## LMNB2 (Lamin-B2) in Gallus gallus

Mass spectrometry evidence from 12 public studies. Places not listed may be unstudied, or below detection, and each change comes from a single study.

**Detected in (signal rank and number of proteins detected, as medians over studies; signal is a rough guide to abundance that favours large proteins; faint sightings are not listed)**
- bursa of Fabricius (Gallus gallus with Reticuloendotheliosis virus); no. 39 of 5600 (1 study)
- embryonic fibroblasts; no. 61 of 2300 (1 study)
- DT40 cells; no. 110 of 5100 (2 studies, 72 to 150)
- DF-1 cells (Gallus gallus with Infectious bursal disease virus); no. 100 of 2900 (1 study)
- brain; no. 160 of 6300 (1 study)
- DF-1 cells; no. 160 of 2800 (1 study)
- skeletal muscle; no. 170 of 1000 (1 study)
- upper beak epithelium; no. 210 of 1500 (1 study)
- breast muscle; no. 160 of 400 (1 study)
- egg tooth; no. 410 of 1400 (1 study)
- liver; no. 790 of 5300 (1 study)
- midbrain; no. 840 of 5800 (1 study)

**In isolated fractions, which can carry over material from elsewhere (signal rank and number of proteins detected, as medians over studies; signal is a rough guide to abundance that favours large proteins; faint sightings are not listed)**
- DT40 cells, chromatin; no. 66 of 4200 (1 study)
- cultured cells, chromosome scaffold; no. 77 of 300 (1 study)

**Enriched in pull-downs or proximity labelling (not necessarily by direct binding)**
- anti-GFP pull-down of PCM1-GFP vs IgG control pull-down, in CEP152 knockout cells — pull-downs of centriolar satellites from sucrose gradient fractions of chicken CEP152 knockout DT40 cells expressing PCM1-GFP — 16x (n=3)

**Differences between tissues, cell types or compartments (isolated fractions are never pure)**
- egg tooth vs upper beak epithelium — Gallus gallus — 2.5x lower (n=3)